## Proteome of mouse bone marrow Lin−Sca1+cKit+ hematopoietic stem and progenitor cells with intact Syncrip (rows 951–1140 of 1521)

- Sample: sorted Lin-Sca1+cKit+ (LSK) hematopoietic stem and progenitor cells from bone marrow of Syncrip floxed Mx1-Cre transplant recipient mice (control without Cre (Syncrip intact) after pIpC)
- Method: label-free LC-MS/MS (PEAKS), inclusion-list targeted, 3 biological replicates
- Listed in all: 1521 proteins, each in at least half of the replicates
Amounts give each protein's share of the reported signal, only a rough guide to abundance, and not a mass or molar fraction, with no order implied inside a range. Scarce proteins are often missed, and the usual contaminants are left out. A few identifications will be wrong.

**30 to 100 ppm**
- Acaa1a, 3-ketoacyl-CoA thiolase A, peroxisomal
- Acp1, Low molecular weight phosphotyrosine protein phosphatase
- Adss1, Adenylosuccinate synthetase isozyme 1
- Anxa3, Annexin A3
- Aqp1, Aquaporin-1
- Baz1a, Bromodomain adjacent to zinc finger domain protein 1A
- Bcl2l13, Bcl-2-like protein 13
- Bzw1, eIF5-mimic protein 2
- Ccar1, Cell division cycle and apoptosis regulator protein 1
- Cd48, CD48 antigen
- Cd63, CD63 antigen
- Cdk1, Cyclin-dependent kinase 1
- Cpox, Oxygen-dependent coproporphyrinogen-III oxidase, mitochondrial
- Creg1, Protein CREG1
- Crlf3, Cytokine receptor-like factor 3
- Ddx6, Probable ATP-dependent RNA helicase DDX6
- Dock2, Dedicator of cytokinesis protein 2
- Drap1, Dr1-associated corepressor
- Dynlrb1, Dynein light chain roadblock-type 1
- Ech1, Delta(3,5)-Delta(2,4)-dienoyl-CoA isomerase, mitochondrial
- Eloc, Elongin-C
- Ethe1, Persulfide dioxygenase ETHE1, mitochondrial
- Gatm, Glycine amidinotransferase, mitochondrial
- Gclm, Glutamate--cysteine ligase regulatory subunit
- Hdac1, Histone deacetylase 1
- Hibadh, 3-hydroxyisobutyrate dehydrogenase, mitochondrial
- Hmga1, High mobility group protein HMG-I/HMG-Y
- Hnrnpa3, Heterogeneous nuclear ribonucleoprotein A3
- Hspa14, Heat shock 70 kDa protein 14
- Isyna1, Inositol-3-phosphate synthase 1
- Kctd12, BTB/POZ domain-containing protein KCTD12
- Krr1, KRR1 small subunit processome component homolog
- Lman1, Protein ERGIC-53
- Lrrfip1, Leucine-rich repeat flightless-interacting protein 1
- Lypla1, Acyl-protein thioesterase 1
- M6pr, Cation-dependent mannose-6-phosphate receptor
- Mrpl12, Large ribosomal subunit protein bL12m
- Mrto4, mRNA turnover protein 4 homolog
- Ndufc2, NADH dehydrogenase [ubiquinone] 1 subunit C2
- Ndufs2, NADH dehydrogenase [ubiquinone] iron-sulfur protein 2, mitochondrial
- Nedd4, E3 ubiquitin-protein ligase NEDD4
- Nfu1, NFU1 iron-sulfur cluster scaffold homolog, mitochondrial
- Nip7, 60S ribosome subunit biogenesis protein NIP7 homolog
- Nt5c, 5'(3')-deoxyribonucleotidase, cytosolic type
- Nucks1, Nuclear ubiquitous casein and cyclin-dependent kinase substrate 1
- Pacsin2, Protein kinase C and casein kinase substrate in neurons protein 2
- Pafah1b1, Platelet-activating factor acetylhydrolase IB subunit beta
- Pak1ip1, p21-activated protein kinase-interacting protein 1
- Pdcd6ip, Programmed cell death 6-interacting protein
- Pds5a, Sister chromatid cohesion protein PDS5 homolog A
- Plpbp, Pyridoxal phosphate homeostasis protein
- Pnn, Pinin
- Por, NADPH--cytochrome P450 reductase
- Ppp2r2a, Serine/threonine-protein phosphatase 2A 55 kDa regulatory subunit B alpha isoform
- Prpf4, U4/U6 small nuclear ribonucleoprotein Prp4
- Prps1, Ribose-phosphate pyrophosphokinase 1
- Ptpn18, Tyrosine-protein phosphatase non-receptor type 18
- Pus7, Pseudouridylate synthase 7 homolog
- Pwp1, Periodic tryptophan protein 1 homolog
- Pycard, Apoptosis-associated speck-like protein containing a CARD
- Rab21, Ras-related protein Rab-21
- Rnmt, mRNA cap guanine-N(7) methyltransferase
- Rtn4, Reticulon-4
- Sephs1, Selenide, water dikinase 1
- Septin6, Septin-6
- Srp68, Signal recognition particle subunit SRP68
- Srrm1, Serine/arginine repetitive matrix protein 1
- Stat1, Signal transducer and activator of transcription 1
- Thop1, Thimet oligopeptidase
- Tmem43, Transmembrane protein 43
- Tmod3, Tropomodulin-3
- Ufm1, Ubiquitin-fold modifier 1
- Vps4b, Vacuolar protein sorting-associated protein 4B
- Wdr77, Methylosome protein WDR77

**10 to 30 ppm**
- Abcf2, ATP-binding cassette sub-family F member 2
- Acadm, Medium-chain specific acyl-CoA dehydrogenase, mitochondrial
- Add1, Alpha-adducin
- Adnp, Activity-dependent neuroprotector homeobox protein
- Agk, Acylglycerol kinase, mitochondrial
- Akr1c13, Aldo-keto reductase family 1 member C13
- Apbb1ip, Amyloid beta A4 precursor protein-binding family B member 1-interacting protein
- Apob, Apolipoprotein B-100
- Arhgap45, Rho GTPase-activating protein 45
- Arl8b, ADP-ribosylation factor-like protein 8B
- Asrgl1, Isoaspartyl peptidase/L-asparaginase
- Atp5mg, ATP synthase F(0) complex subunit g, mitochondrial
- Atp6v1f, V-type proton ATPase subunit F
- Bag2, BAG family molecular chaperone regulator 2
- Bphl, Serine hydrolase BPHL
- Btf3l4, Transcription factor BTF3 homolog 4
- Casp1, Caspase-1
- Cetn3, Centrin-3
- Cfdp1, Craniofacial development protein 1
- Chchd3, MICOS complex subunit Mic19
- Chtop, Chromatin target of PRMT1 protein
- Ckap5, Cytoskeleton-associated protein 5
- Cks1b, Cyclin-dependent kinases regulatory subunit 1
- Csk, Tyrosine-protein kinase CSK
- Ctcf, Transcriptional repressor CTCF
- Ctnnbl1, Beta-catenin-like protein 1
- Cyrib, CYFIP-related Rac1 interactor B
- Dctn2, Dynactin subunit 2
- Dctpp1, dCTP pyrophosphatase 1
- Dcun1d1, DCN1-like protein 1
- Decr1, 2,4-dienoyl-CoA reductase [(3E)-enoyl-CoA-producing], mitochondrial
- Dnajb11, DnaJ homolog subfamily B member 11
- Dr1, Protein Dr1
- Eif2a, Eukaryotic translation initiation factor 2A
- Eif5b, Eukaryotic translation initiation factor 5B
- Epb41, Protein 4.1
- Erap1, Endoplasmic reticulum aminopeptidase 1
- Erg, Transcriptional regulator ERG
- Exosc10, Exosome complex component 10
- Fkbp5, Peptidyl-prolyl cis-trans isomerase FKBP5
- Fmnl1, Formin-like protein 1
- Fnbp1, Formin-binding protein 1
- Git2, ARF GTPase-activating protein GIT2
- Gls, Glutaminase kidney isoform, mitochondrial
- Gtf2f2, General transcription factor IIF subunit 2
- H2bc26, Histone H2B type 3-B
- Hint2, Adenosine 5'-monophosphoramidase HINT2
- Hpcal1, Hippocalcin-like protein 1
- Hsd17b10, 3-hydroxyacyl-CoA dehydrogenase type-2
- Hypk, Huntingtin-interacting protein K
- Iqgap2, Ras GTPase-activating-like protein IQGAP2
- Lamp2, Lysosome-associated membrane glycoprotein 2
- Limd2, LIM domain-containing protein 2
- Lims1, LIM and senescent cell antigen-like-containing domain protein 1
- Ly6e, Lymphocyte antigen 6E
- Lyz2, Lysozyme C-2
- Metap1, Methionine aminopeptidase 1
- Mmtag2, Multiple myeloma tumor-associated protein 2 homolog
- Mphosph10, U3 small nucleolar ribonucleoprotein protein MPP10
- Ncaph, Condensin complex subunit 2
- Ndufb9, NADH dehydrogenase [ubiquinone] 1 beta subcomplex subunit 9
- Ndufs8, NADH dehydrogenase [ubiquinone] iron-sulfur protein 8, mitochondrial
- Ndufv3, NADH dehydrogenase [ubiquinone] flavoprotein 3, mitochondrial
- Nit2, Omega-amidase NIT2
- Nmt1, Glycylpeptide N-tetradecanoyltransferase 1
- Nomo1, BOS complex subunit NOMO1
- Nop16, Nucleolar protein 16
- Nudcd2, NudC domain-containing protein 2
- Nudt5, ADP-sugar pyrophosphatase
- Pfdn6, Prefoldin subunit 6
- Pfkl, ATP-dependent 6-phosphofructokinase, liver type
- Pgm1, Phosphoglucomutase-1
- Pgrmc2, Membrane-associated progesterone receptor component 2
- Pitpnb, Phosphatidylinositol transfer protein beta isoform
- Pola2, DNA polymerase alpha subunit B
- Pold1, DNA polymerase delta catalytic subunit
- Polr2a, DNA-directed RNA polymerase II subunit RPB1
- Ppp1r8, Nuclear inhibitor of protein phosphatase 1
- Prim2, DNA primase large subunit
- Prpf6, Pre-mRNA-processing factor 6
- Psme3ip1, PSME3-interacting protein
- Ptprc, Receptor-type tyrosine-protein phosphatase C
- Pxn, Paxillin
- Pycr2, Pyrroline-5-carboxylate reductase 2
- Rab14, Ras-related protein Rab-14
- Rab1b, Ras-related protein Rab-1B
- Rcor1, REST corepressor 1
- Rnaset2b, Ribonuclease T2-B
- Rnf213, E3 ubiquitin-protein ligase RNF213
- Rnpep, Aminopeptidase B
- Samhd1, Deoxynucleoside triphosphate triphosphohydrolase SAMHD1
- Sart3, Spliceosome associated factor 3, U4/U6 recycling protein
- Sdf2l1, Stromal cell-derived factor 2-like protein 1
- Sec22b, Vesicle-trafficking protein SEC22b
- Sfr1, Swi5-dependent recombination DNA repair protein 1 homolog
- Smarcd2, SWI/SNF-related matrix-associated actin-dependent regulator of chromatin subfamily D member 2
- Snx1, Sorting nexin-1
- Snx3, Sorting nexin-3
- Spag7, Sperm-associated antigen 7
- Srpk1, SRSF protein kinase 1
- Stk4, Serine/threonine-protein kinase 4
- Suz12, Polycomb protein Suz12
- Tcea1, Transcription elongation factor A protein 1
- Thumpd1, THUMP domain-containing protein 1
- Thumpd3, tRNA (guanine(6)-N(2))-methyltransferase THUMP3
- Tial1, Nucleolysin TIAR
- Tpp1, Tripeptidyl-peptidase 1
- Trmt2a, tRNA (uracil-5-)-methyltransferase homolog A
- Tsn, Translin
- Ubap2, Ubiquitin-associated protein 2
- Uggt1, UDP-glucose:glycoprotein glucosyltransferase 1
- Usp7, Ubiquitin carboxyl-terminal hydrolase 7
- Vwa5a, von Willebrand factor A domain-containing protein 5A
- Wdr43, WD repeat-containing protein 43
- Zc3h18, Zinc finger CCCH domain-containing protein 18
- Znf207, BUB3-interacting and GLEBS motif-containing protein ZNF207